## Phosphosite changes in human NCI-H358 lung cancer spheroids after 24 h of the KRAS G12C inhibitor ARS-1620

NCI-H358 is a non-small-cell lung cancer line driven by a KRAS G12C mutation. ARS-1620 binds covalently to the mutant cysteine in the switch-II pocket of GDP-bound KRAS G12C, locking it in the inactive state and sparing wild-type KRAS. Cells were adapted to three-dimensional culture in ultra-low-adherence plates and treated with 3.3 µM ARS-1620 or DMSO vehicle. Phosphopeptides were enriched by IMAC before label-free analysis.

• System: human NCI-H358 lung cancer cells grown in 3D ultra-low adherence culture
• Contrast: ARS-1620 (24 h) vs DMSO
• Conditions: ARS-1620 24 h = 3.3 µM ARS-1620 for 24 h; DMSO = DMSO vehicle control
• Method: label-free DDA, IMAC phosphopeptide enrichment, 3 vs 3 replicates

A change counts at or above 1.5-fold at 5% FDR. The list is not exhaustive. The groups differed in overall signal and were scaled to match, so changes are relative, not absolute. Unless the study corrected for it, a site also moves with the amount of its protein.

Of 3860 phosphorylation sites compared, none was higher and 1 lower in “ARS-1620 24 h” than in “DMSO”.

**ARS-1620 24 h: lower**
LCP1 S5 (Plastin-2) [P13796]: 13×, 3/3 agree.

Only one site passes the threshold: serine 5 of L-plastin (LCP1), an actin-bundling protein. Phosphorylation at this site has been linked to ERK–RSK signalling in carcinoma cells, which is consistent with it falling when KRAS is inhibited.